== Choline kinase knockout versus wild-type Rhodosporidium toruloides carrying an isoprenol pathway, day 6 ==

Rhodosporidium toruloides carrying an IPP-bypass isoprenol pathway plasmid (yeast mevalonate kinase, mutant mevalonate pyrophosphate decarboxylase and E. coli alkaline phosphatase) was compared in two backgrounds. One was wild type. In the other, a gene for a putative choline kinase was replaced by a hygromycin resistance cassette, because deleting choline kinase boosts isoprenol in baker's yeast. Independent transformant colonies were grown for 6 days in glucose–xylose medium.

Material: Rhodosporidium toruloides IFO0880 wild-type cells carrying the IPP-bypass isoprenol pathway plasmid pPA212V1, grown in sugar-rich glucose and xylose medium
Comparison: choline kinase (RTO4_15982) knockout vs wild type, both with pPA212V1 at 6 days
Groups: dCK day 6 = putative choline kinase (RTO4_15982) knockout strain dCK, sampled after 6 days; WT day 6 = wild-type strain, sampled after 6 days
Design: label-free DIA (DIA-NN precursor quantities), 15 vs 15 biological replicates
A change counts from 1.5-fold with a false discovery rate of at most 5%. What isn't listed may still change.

Of 756 proteins compared, none was higher and 1 lower in “dCK day 6” than in “WT day 6”.

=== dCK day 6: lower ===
FGENESH: predicted gene_2.10 (BY PROTMAP: gi|639563806|gb|KDN41434.1| putative 40S ribosomal protein S23 [Tilletiaria anomala UBC 951]); 1.6x, 15/15 agree

Removing the putative choline kinase leaves the detected proteome almost unchanged at this time point, consistent with the knockout giving no clear gain in isoprenol titre. The putative choline kinase is only weakly similar to the yeast enzyme, so its true role in this yeast is uncertain.